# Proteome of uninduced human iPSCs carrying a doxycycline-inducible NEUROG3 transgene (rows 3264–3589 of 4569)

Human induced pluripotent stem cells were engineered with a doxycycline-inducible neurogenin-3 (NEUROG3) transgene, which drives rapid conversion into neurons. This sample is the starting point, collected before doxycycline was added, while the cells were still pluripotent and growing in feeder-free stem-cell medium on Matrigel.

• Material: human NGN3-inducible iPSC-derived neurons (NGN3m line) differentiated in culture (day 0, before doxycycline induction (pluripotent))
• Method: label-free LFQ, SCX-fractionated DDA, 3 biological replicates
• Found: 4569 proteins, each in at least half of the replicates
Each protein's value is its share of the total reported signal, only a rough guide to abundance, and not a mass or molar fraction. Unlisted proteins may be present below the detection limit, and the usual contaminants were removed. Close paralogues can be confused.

| Rank | Symbol | Description | Abundance (ppm) |
| --- | --- | --- | --- |
| 3264 | SGTB | Small glutamine-rich tetratricopeptide repeat-containing protein beta | 24 |
| 3265 | EP400 | E1A-binding protein p400 | 24 |
| 3266 | MIS18BP1 | Mis18-binding protein 1 | 24 |
| 3267 | KIF20B | Kinesin-like protein KIF20B | 24 |
| 3268 | SYT6 | Synaptotagmin-6 | 24 |
| 3269 | TAF6 | Transcription initiation factor TFIID subunit 6 | 24 |
| 3270 | LRRC20 | Leucine-rich repeat-containing protein 20 | 24 |
| 3271 | SLC39A10 | Zinc transporter ZIP10 | 24 |
| 3272 | FEZ2 | Fasciculation and elongation protein zeta-2 | 24 |
| 3273 | FAM114A2 | Protein FAM114A2 | 24 |
| 3274 | ERI3 | ERI1 exoribonuclease 3 | 23 |
| 3275 | CLASP2 | CLIP-associating protein 1 | 23 |
| 3276 | ARIH1 | E3 ubiquitin-protein ligase ARIH1 | 23 |
| 3277 | FCF1 | rRNA-processing protein FCF1 homolog | 23 |
| 3278 | SELENBP1 | Methanethiol oxidase | 23 |
| 3279 | CARS2 | Probable cysteine--tRNA ligase, mitochondrial | 23 |
| 3280 | SMG1 | Serine/threonine-protein kinase SMG1 | 23 |
| 3281 | IDO1 | Indoleamine 2,3-dioxygenase 1 | 23 |
| 3282 | NDUFAF7 | Protein arginine methyltransferase NDUFAF7, mitochondrial | 23 |
| 3283 | FLAD1 | FAD synthase | 23 |
| 3284 | BCAP31 | B-cell receptor-associated protein 31 | 23 |
| 3285 | MTERF3 | Transcription termination factor 3, mitochondrial | 23 |
| 3286 | CDC7 | Cell division cycle 7-related protein kinase | 23 |
| 3287 | CUL5 | Cullin-5 | 23 |
| 3288 | MTCH2 | Mitochondrial carrier homolog 2 | 23 |
| 3289 | HERC4 | Probable E3 ubiquitin-protein ligase HERC4 | 23 |
| 3290 | GBF1 | Golgi-specific brefeldin A-resistance guanine nucleotide exchange factor 1 | 23 |
| 3291 | ISCU | Iron-sulfur cluster assembly enzyme ISCU | 23 |
| 3292 | TM9SF4 | Transmembrane 9 superfamily member 4 | 23 |
| 3293 | MANBA | Beta-mannosidase | 23 |
| 3294 | RSRC1 | Serine/Arginine-related protein 53 | 23 |
| 3295 | PPFIA1 | Liprin-alpha-1 | 23 |
| 3296 | AP2S1 | AP-2 complex subunit sigma | 23 |
| 3297 | GLRX | Glutaredoxin-1 | 23 |
| 3298 | MED15 | Mediator of RNA polymerase II transcription subunit 15 | 23 |
| 3299 | SNX3 | Sorting nexin-3 | 23 |
| 3300 | ADNP2 | Activity-dependent neuroprotector homeobox protein 2 | 23 |
| 3301 | TCF20 | Transcription factor 20 | 23 |
| 3302 | SRSF4 | Serine/arginine-rich splicing factor 4 | 23 |
| 3303 | PON2 | Serum paraoxonase/arylesterase 2 | 23 |
| 3304 | ANXA11 | Annexin A11 | 23 |
| 3305 | PARG | Poly(ADP-ribose) glycohydrolase | 23 |
| 3306 | PTTG1IP | Pituitary tumor-transforming gene 1 protein-interacting protein | 23 |
| 3307 | TBC1D4 | TBC1 domain family member 4 | 23 |
| 3308 | DCTN5 | Dynactin subunit 5 | 23 |
| 3309 | AP1S2 | AP-1 complex subunit sigma-2 | 23 |
| 3310 | GBE1 | 1,4-alpha-glucan-branching enzyme | 23 |
| 3311 | TRAFD1 | TRAF-type zinc finger domain-containing protein 1 | 23 |
| 3312 | SEC24A | Protein transport protein Sec24A | 23 |
| 3313 | DNAJC5 | DnaJ homolog subfamily C member 5 | 23 |
| 3314 | DESI2 | Deubiquitinase DESI2 | 23 |
| 3315 | ARHGEF1 | Rho guanine nucleotide exchange factor 1 | 23 |
| 3316 | NR2C2AP | Nuclear receptor 2C2-associated protein | 23 |
| 3317 | ORC5 | Origin recognition complex subunit 5 | 23 |
| 3318 | FAM120A | Constitutive coactivator of PPAR-gamma-like protein 1 | 23 |
| 3319 | DHRS4 | Dehydrogenase/reductase SDR family member 4 | 23 |
| 3320 | UBR1 | E3 ubiquitin-protein ligase UBR1 | 23 |
| 3321 | SPC24 | Kinetochore protein Spc24 | 23 |
| 3322 | DNAJB5 | DnaJ homolog subfamily B member 5 | 23 |
| 3323 | ALCAM | CD166 antigen | 23 |
| 3324 | MID1 | E3 ubiquitin-protein ligase Midline-1 | 23 |
| 3325 | CENPU | Centromere protein U | 23 |
| 3326 | TCF12 | Transcription factor 12 | 23 |
| 3327 | ZC3H7B | Zinc finger CCCH domain-containing protein 7B | 23 |
| 3328 | CLDN6 | Claudin-6 | 23 |
| 3329 | POLR3E | DNA-directed RNA polymerase III subunit RPC5 | 23 |
| 3330 | MYSM1 | Deubiquitinase MYSM1 | 23 |
| 3331 | PRKAB1 | 5'-AMP-activated protein kinase subunit beta-1 | 23 |
| 3332 | WDR26 | WD repeat-containing protein 26 | 23 |
| 3333 | SGF29 | SAGA-associated factor 29 | 23 |
| 3334 | ALDH16A1 | Aldehyde dehydrogenase family 16 member A1 | 23 |
| 3335 | TOR1AIP2 | Torsin-1A-interacting protein 2 | 23 |
| 3336 | PSMG2 | Proteasome assembly chaperone 2 | 23 |
| 3337 | CNOT11 | CCR4-NOT transcription complex subunit 11 | 23 |
| 3338 | CAND2 | Cullin-associated NEDD8-dissociated protein 2 | 23 |
| 3339 | BRAP | BRCA1-associated protein | 23 |
| 3340 | ATP1A2 | Sodium/potassium-transporting ATPase subunit alpha-2 | 23 |
| 3341 | MRPS21 | Small ribosomal subunit protein bS21m | 23 |
| 3342 | SMC5 | Structural maintenance of chromosomes protein 5 | 23 |
| 3343 | USP19 | Ubiquitin carboxyl-terminal hydrolase 19 | 23 |
| 3344 | RFT1 | Man(5)GlcNAc(2)-PP-dolichol translocation protein RFT1 | 23 |
| 3345 | HARS2 | Histidine--tRNA ligase, mitochondrial | 23 |
| 3346 | SCAF1 | Splicing factor, arginine/serine-rich 19 | 23 |
| 3347 | NDC1 | Nucleoporin NDC1 | 23 |
| 3348 | RABL3 | Rab-like protein 3 | 23 |
| 3349 | ABHD17B | Alpha/beta hydrolase domain-containing protein 17B | 22 |
| 3350 | USP47 | Ubiquitin carboxyl-terminal hydrolase 47 | 22 |
| 3351 | RAB33B | Ras-related protein Rab-33B | 22 |
| 3352 | VPS33B | Vacuolar protein sorting-associated protein 33B | 22 |
| 3353 | SPDL1 | Protein Spindly | 22 |
| 3354 | CC2D1A | Coiled-coil and C2 domain-containing protein 1A | 22 |
| 3355 | GMPPB | Mannose-1-phosphate guanylyltransferase catalytic subunit beta | 22 |
| 3356 | RAD18 | E3 ubiquitin-protein ligase RAD18 | 22 |
| 3357 | RARS2 | Probable arginine--tRNA ligase, mitochondrial | 22 |
| 3358 | NXN | Nucleoredoxin | 22 |
| 3359 | RAD51AP1 | RAD51-associated protein 1 | 22 |
| 3360 | SYNE2 | Nesprin-2 | 22 |
| 3361 | RUFY1 | RUN and FYVE domain-containing protein 1 | 22 |
| 3362 | TMEM263 | Transmembrane protein 263 | 22 |
| 3363 | ANKZF1 | tRNA endonuclease ANKZF1 | 22 |
| 3364 | MRPS14 | Small ribosomal subunit protein uS14m | 22 |
| 3365 | FAM91A1 | Protein FAM91A1 | 22 |
| 3366 | ALG8 | Dolichyl pyrophosphate Glc1Man9GlcNAc2 alpha-1,3-glucosyltransferase | 22 |
| 3367 | RPS19BP1 | Active regulator of SIRT1 | 22 |
| 3368 | KDM5B | Lysine-specific demethylase 5B | 22 |
| 3369 | CLIP1 | CAP-Gly domain-containing linker protein 1 | 22 |
| 3370 | NUSAP1 | Nucleolar and spindle-associated protein 1 | 22 |
| 3371 | VIRMA | Protein virilizer homolog | 22 |
| 3372 | ELAVL2 | ELAV-like protein | 22 |
| 3373 | DNAJC13 | DnaJ homolog subfamily C member 13 | 22 |
| 3374 | ZNF738 | Zinc finger protein 738 | 22 |
| 3375 | COG2 | Conserved oligomeric Golgi complex subunit 2 | 22 |
| 3376 | PIPOX | Peroxisomal sarcosine oxidase | 22 |
| 3377 | DCK | Deoxycytidine kinase | 22 |
| 3378 | PRKAA1 | 5'-AMP-activated protein kinase catalytic subunit alpha-1 | 22 |
| 3379 | TTC27 | Tetratricopeptide repeat protein 27 | 22 |
| 3380 | CYP20A1 | Cytochrome P450 20A1 | 22 |
| 3381 | NBEAL2 | Neurobeachin-like protein 2 | 22 |
| 3382 | KRI1 | Protein KRI1 homolog | 22 |
| 3383 | RTL8C/RTL8B/RTL8A | Retrotransposon Gag-like protein 8C | 22 |
| 3384 | PMAIP1 | Phorbol-12-myristate-13-acetate-induced protein 1 | 22 |
| 3385 | KDM2B | Lysine-specific demethylase 2B | 22 |
| 3386 | NCOR2 | Nuclear receptor corepressor 2 | 22 |
| 3387 | SLX9 | Ribosome biogenesis protein SLX9 homolog | 22 |
| 3388 | TBC1D5 | TBC1 domain family member 5 | 22 |
| 3389 | METTL5 | rRNA N(6)-adenosine-methyltransferase METTL5 | 22 |
| 3390 | MAPKAPK3 | MAP kinase-activated protein kinase 3 | 22 |
| 3391 | AGTPBP1 | Cytosolic carboxypeptidase 1 | 22 |
| 3392 | STXBP1 | Syntaxin-binding protein 1 | 22 |
| 3393 | EHMT2 | Histone-lysine N-methyltransferase EHMT2 | 22 |
| 3394 | RINT1 | RAD50-interacting protein 1 | 22 |
| 3395 | RNGTT | mRNA-capping enzyme | 22 |
| 3396 | GINS1 | DNA replication complex GINS protein PSF1 | 22 |
| 3397 | PPP4R1 | Serine/threonine-protein phosphatase 4 regulatory subunit 1 | 22 |
| 3398 | CCNL2 | Cyclin-L2 | 22 |
| 3399 | RBFOX2/RBFOX1 | RNA binding protein fox-1 homolog 2 | 22 |
| 3400 | AKT2 | RAC-beta serine/threonine-protein kinase | 22 |
| 3401 | CHMP2B | Charged multivesicular body protein 2b | 22 |
| 3402 | PAXIP1 | PAX-interacting protein 1 | 22 |
| 3403 | USP24 | Ubiquitin carboxyl-terminal hydrolase 24 | 22 |
| 3404 | POGLUT1 | Protein O-glucosyltransferase 1 | 22 |
| 3405 | TRIM59 | Tripartite motif-containing protein 59 | 22 |
| 3406 | UBP1 | Upstream-binding protein 1 | 22 |
| 3407 | POP4 | Ribonuclease P protein subunit p29 | 22 |
| 3408 | AAK1 | AP2-associated protein kinase 1 | 22 |
| 3409 | HSD17B7 | 3-keto-steroid reductase/17-beta-hydroxysteroid dehydrogenase 7 | 22 |
| 3410 | KCTD15 | BTB/POZ domain-containing protein KCTD15 | 22 |
| 3411 | LCK | Tyrosine-protein kinase Lck | 22 |
| 3412 | LTN1 | E3 ubiquitin-protein ligase listerin | 22 |
| 3413 | OTULIN | Ubiquitin thioesterase otulin | 22 |
| 3414 | AKAP1 | A-kinase anchor protein 1, mitochondrial | 22 |
| 3415 | SBNO1 | Protein strawberry notch homolog 1 | 22 |
| 3416 | LIN7A | Protein lin-7 homolog A | 22 |
| 3417 | URI1 | Unconventional prefoldin RPB5 interactor 1 | 22 |
| 3418 | LGALS3BP | Galectin-3-binding protein | 22 |
| 3419 | CRBN | Protein cereblon | 21 |
| 3420 | TAF5 | Transcription initiation factor TFIID subunit 5 | 21 |
| 3421 | UBXN6 | UBX domain-containing protein 6 | 21 |
| 3422 | CDC42BPB | Serine/threonine-protein kinase MRCK beta | 21 |
| 3423 | MAP7D1 | MAP7 domain-containing protein 1 | 21 |
| 3424 | IPO8 | Importin-8 | 21 |
| 3425 | SARS2 | Serine--tRNA ligase, mitochondrial | 21 |
| 3426 | NOM1 | Nucleolar MIF4G domain-containing protein 1 | 21 |
| 3427 | IGBP1 | Immunoglobulin-binding protein 1 | 21 |
| 3428 | NDUFB7 | NADH dehydrogenase [ubiquinone] 1 beta subcomplex subunit 7 | 21 |
| 3429 | INPP4A | Inositol polyphosphate-4-phosphatase type I A | 21 |
| 3430 | DIS3L2 | DIS3-like exonuclease 2 | 21 |
| 3431 | AMT | Aminomethyltransferase, mitochondrial | 21 |
| 3432 | DHX33 | ATP-dependent RNA helicase DHX33 | 21 |
| 3433 | CDKN2AIPNL | CDKN2AIP N-terminal-like protein | 21 |
| 3434 | CNOT2 | CCR4-NOT transcription complex subunit 2 | 21 |
| 3435 | BICD1 | Protein bicaudal D homolog 1 | 21 |
| 3436 | APPL2 | DCC-interacting protein 13-beta | 21 |
| 3437 | DCXR | L-xylulose reductase | 21 |
| 3438 | CHML | Rab proteins geranylgeranyltransferase component A 2 | 21 |
| 3439 | WFS1 | Wolframin | 21 |
| 3440 | RPP38 | Ribonuclease P protein subunit p38 | 21 |
| 3441 | PPIC | Peptidyl-prolyl cis-trans isomerase C | 21 |
| 3442 | LEMD2 | LEM domain-containing protein 2 | 21 |
| 3443 | RNASEH2B | Ribonuclease H2 subunit B | 21 |
| 3444 | DNAAF2 | Protein kintoun | 21 |
| 3445 | POLE | DNA polymerase epsilon catalytic subunit A | 21 |
| 3446 | SHOC2 | Leucine-rich repeat protein SHOC-2 | 21 |
| 3447 | SETD2 | Histone-lysine N-methyltransferase SETD2 | 21 |
| 3448 | CUTC | Copper homeostasis protein cutC homolog | 21 |
| 3449 | SEC16A | Protein transport protein Sec16A | 21 |
| 3450 | ASCC2 | Activating signal cointegrator 1 complex subunit 2 | 21 |
| 3451 | GAK | Cyclin-G-associated kinase | 21 |
| 3452 | SPINT2 | Kunitz-type protease inhibitor 2 | 21 |
| 3453 | FAM120B | Constitutive coactivator of peroxisome proliferator-activated receptor gamma | 21 |
| 3454 | ELP4 | Elongator complex protein 4 | 21 |
| 3455 | CHD2 | Chromodomain-helicase-DNA-binding protein 2 | 21 |
| 3456 | DHX57 | Putative ATP-dependent RNA helicase DHX57 | 21 |
| 3457 | PITHD1 | PITH domain-containing protein 1 | 21 |
| 3458 | MEX3A | RNA-binding protein MEX3A | 21 |
| 3459 | TNPO2 | Transportin-2 | 21 |
| 3460 | VANGL2 | Vang-like protein 2 | 21 |
| 3461 | TRIM65 | E3 ubiquitin-protein ligase TRIM65 | 21 |
| 3462 | DHPS | Deoxyhypusine synthase | 21 |
| 3463 | MICU2 | Calcium uptake protein 2, mitochondrial | 21 |
| 3464 | TFB1M | Dimethyladenosine transferase 1, mitochondrial | 21 |
| 3465 | ARID1B | AT-rich interactive domain-containing protein 1B | 21 |
| 3466 | BCKDK | Branched-chain alpha-ketoacid dehydrogenase kinase | 21 |
| 3467 | WDR70 | WD repeat-containing protein 70 | 21 |
| 3468 | VEZF1 | Vascular endothelial zinc finger 1 | 21 |
| 3469 | GDAP1 | Ganglioside-induced differentiation-associated protein 1 | 21 |
| 3470 | NKRF | NF-kappa-B-repressing factor | 21 |
| 3471 | MIA2 | Melanoma inhibitory activity protein 2 | 21 |
| 3472 | ATP6V0D1 | V-type proton ATPase subunit d 1 | 21 |
| 3473 | WASH3P/WASH2P/WASHC1/… | Putative WAS protein family homolog 3 | 21 |
| 3474 | GSS | Glutathione synthetase | 21 |
| 3475 | PFKL | ATP-dependent 6-phosphofructokinase, liver type | 21 |
| 3476 | HAUS1 | HAUS augmin-like complex subunit 1 | 21 |
| 3477 | TOR1B | Torsin-1B | 21 |
| 3478 | SIN3B | Paired amphipathic helix protein Sin3b | 21 |
| 3479 | TADA3 | Transcriptional adapter 3 | 21 |
| 3480 | DICER1 | Endoribonuclease Dicer | 21 |
| 3481 | OSGEP | tRNA N6-adenosine threonylcarbamoyltransferase | 21 |
| 3482 | MOGS | Mannosyl-oligosaccharide glucosidase | 21 |
| 3483 | NSD1 | Histone-lysine N-methyltransferase, H3 lysine-36 specific | 20 |
| 3484 | GALNT1 | Polypeptide N-acetylgalactosaminyltransferase 1 | 20 |
| 3485 | ARSB | Arylsulfatase B | 20 |
| 3486 | ESYT2 | Extended synaptotagmin-2 | 20 |
| 3487 | NBEA | Neurobeachin | 20 |
| 3488 | VPS25 | Vacuolar protein-sorting-associated protein 25 | 20 |
| 3489 | ISG20L2 | Interferon-stimulated 20 kDa exonuclease-like 2 | 20 |
| 3490 | YJU2 | Splicing factor YJU2 | 20 |
| 3491 | URB1 | Nucleolar pre-ribosomal-associated protein 1 | 20 |
| 3492 | WDCP | WD repeat and coiled-coil-containing protein | 20 |
| 3493 | PPFIBP1 | Liprin-beta-1 | 20 |
| 3494 | FAM111B | Serine protease FAM111B | 20 |
| 3495 | WDR11 | WD repeat-containing protein 11 | 20 |
| 3496 | TMEM87A | Transmembrane protein 87A | 20 |
| 3497 | FNTB | Protein farnesyltransferase subunit beta | 20 |
| 3498 | TTLL4 | Tubulin monoglutamylase TTLL4 | 20 |
| 3499 | PHF10 | PHD finger protein 10 | 20 |
| 3500 | CAMLG | Guided entry of tail-anchored proteins factor CAMLG | 20 |
| 3501 | MICU1 | Calcium uptake protein 1, mitochondrial | 20 |
| 3502 | HEBP2 | Heme-binding protein 2 | 20 |
| 3503 | EDRF1 | Erythroid differentiation-related factor 1 | 20 |
| 3504 | TOM1L1 | TOM1-like protein 1 | 20 |
| 3505 | NF1 | Neurofibromin | 20 |
| 3506 | MARK2 | Serine/threonine-protein kinase MARK2 | 20 |
| 3507 | PHAX | Phosphorylated adapter RNA export protein | 20 |
| 3508 | PEX14 | Peroxisomal membrane protein PEX14 | 20 |
| 3509 | GALM | Galactose mutarotase | 20 |
| 3510 | ERCC3 | General transcription and DNA repair factor IIH helicase/translocase subunit XPB | 20 |
| 3511 | YTHDC2 | 3'-5' RNA helicase YTHDC2 | 20 |
| 3512 | GOLGA5 | Golgin subfamily A member 5 | 20 |
| 3513 | DOHH | Deoxyhypusine hydroxylase | 20 |
| 3514 | SNRNP27 | U4/U6.U5 small nuclear ribonucleoprotein 27 kDa protein | 20 |
| 3515 | VPS37A | Vacuolar protein sorting-associated protein 37A | 20 |
| 3516 | INTS4 | Integrator complex subunit 4 | 20 |
| 3517 | GAMT | Guanidinoacetate N-methyltransferase | 20 |
| 3518 | LGMN | Legumain | 20 |
| 3519 | POLR3F | DNA-directed RNA polymerase III subunit RPC6 | 20 |
| 3520 | MAGED1 | Melanoma-associated antigen D1 | 20 |
| 3521 | ALMS1 | Centrosome-associated protein ALMS1 | 20 |
| 3522 | NUDCD3 | NudC domain-containing protein 3 | 20 |
| 3523 | ROCK1 | Rho-associated protein kinase 1 | 20 |
| 3524 | INTS11 | Integrator complex subunit 11 | 20 |
| 3525 | CERT1 | Ceramide transfer protein | 20 |
| 3526 | PBX1 | Pre-B-cell leukemia transcription factor 1 | 20 |
| 3527 | SCML2 | Sex comb on midleg-like protein 2 | 20 |
| 3528 | DNAAF5 | Dynein axonemal assembly factor 5 | 20 |
| 3529 | FYTTD1 | UAP56-interacting factor | 20 |
| 3530 | LACTB2 | Endoribonuclease LACTB2 | 20 |
| 3531 | ZNF143/ZNF76 | Zinc finger protein 143 | 20 |
| 3532 | LYPLAL1 | Lysophospholipase-like protein 1 | 20 |
| 3533 | KDM5A | Lysine-specific demethylase 5A | 20 |
| 3534 | FNBP1 | Formin-binding protein 1 | 20 |
| 3535 | ANKRD28 | Serine/threonine-protein phosphatase 6 regulatory ankyrin repeat subunit A | 20 |
| 3536 | ACP2 | Lysosomal acid phosphatase | 20 |
| 3537 | MAPKAPK2 | MAP kinase-activated protein kinase 2 | 20 |
| 3538 | NKIRAS2 | NF-kappa-B inhibitor-interacting Ras-like protein 2 | 20 |
| 3539 | SERPINB1 | Leukocyte elastase inhibitor | 20 |
| 3540 | NDUFS5 | NADH dehydrogenase [ubiquinone] iron-sulfur protein 5 | 20 |
| 3541 | COMMD4 | COMM domain-containing protein 4 | 20 |
| 3542 | DNAJC19 | Mitochondrial import inner membrane translocase subunit TIM14 | 20 |
| 3543 | NSUN6 | tRNA (cytosine(72)-C(5))-methyltransferase NSUN6 | 19 |
| 3544 | ATE1 | Arginyl-tRNA--protein transferase 1 | 19 |
| 3545 | POLR3B | DNA-directed RNA polymerase III subunit RPC2 | 19 |
| 3546 | CMTR1 | Cap-specific mRNA (nucleoside-2'-O-)-methyltransferase 1 | 19 |
| 3547 | RAB6B | Ras-related protein Rab-6B | 19 |
| 3548 | JUND | Transcription factor JunD | 19 |
| 3549 | CCNB2 | G2/mitotic-specific cyclin-B2 | 19 |
| 3550 | MED24 | Mediator of RNA polymerase II transcription subunit 24 | 19 |
| 3551 | LIMD1 | LIM domain-containing protein 1 | 19 |
| 3552 | UBR2 | E3 ubiquitin-protein ligase UBR2 | 19 |
| 3553 | EXOSC8 | Exosome complex component RRP43 | 19 |
| 3554 | FAM169A | Soluble lamin-associated protein of 75 kDa | 19 |
| 3555 | ECSIT | Evolutionarily conserved signaling intermediate in Toll pathway, mitochondrial | 19 |
| 3556 | STX6 | Syntaxin-6 | 19 |
| 3557 | STX18 | Syntaxin-18 | 19 |
| 3558 | SMC6 | Structural maintenance of chromosomes protein 6 | 19 |
| 3559 | ERGIC1 | Endoplasmic reticulum-Golgi intermediate compartment protein 1 | 19 |
| 3560 | NTMT1 | N-terminal Xaa-Pro-Lys N-methyltransferase 1 | 19 |
| 3561 | DTL | Denticleless protein homolog | 19 |
| 3562 | RIMOC1 | RAB7A-interacting MON1-CCZ1 complex subunit 1 | 19 |
| 3563 | PIAS1 | E3 SUMO-protein ligase PIAS1 | 19 |
| 3564 | SEC24B | Protein transport protein Sec24B | 19 |
| 3565 | MRPL40 | Large ribosomal subunit protein mL40 | 19 |
| 3566 | KIF18B | Kinesin-like protein KIF18B | 19 |
| 3567 | MAP3K7 | Mitogen-activated protein kinase kinase kinase 7 | 19 |
| 3568 | METTL1 | tRNA (guanine-N(7)-)-methyltransferase | 19 |
| 3569 | HYCC1 | Hyccin | 19 |
| 3570 | LMCD1 | LIM and cysteine-rich domains protein 1 | 19 |
| 3571 | PCYT2 | Ethanolamine-phosphate cytidylyltransferase | 19 |
| 3572 | NELFB | Negative elongation factor B | 19 |
| 3573 | NTHL1 | Endonuclease III-like protein 1 | 19 |
| 3574 | PUS7L | Pseudouridylate synthase PUS7L | 19 |
| 3575 | EXOC8 | Exocyst complex component 8 | 19 |
| 3576 | ROCK2 | Rho-associated protein kinase 2 | 19 |
| 3577 | THNSL1 | Threonine synthase-like 1 | 19 |
| 3578 | MORC3 | MORC family CW-type zinc finger protein 3 | 19 |
| 3579 | EEFSEC | Selenocysteine-specific elongation factor | 19 |
| 3580 | COX7A2L | Cytochrome c oxidase subunit 7A2-like, mitochondrial | 19 |
| 3581 | ARHGAP5 | Rho GTPase-activating protein 5 | 19 |
| 3582 | TRIP11 | Thyroid receptor-interacting protein 11 | 19 |
| 3583 | TTF1 | Transcription termination factor 1 | 19 |
| 3584 | MTMR12 | Myotubularin-related protein 12 | 19 |
| 3585 | SPEN | Msx2-interacting protein | 19 |
| 3586 | MTMR2 | Phosphatidylinositol-3,5-bisphosphate 3-phosphatase MTMR2 | 19 |
| 3587 | FBXO30 | F-box only protein 30 | 19 |
| 3588 | GABPA | GA-binding protein alpha chain | 19 |
| 3589 | SFRP2 | Secreted frizzled-related protein 2 | 19 |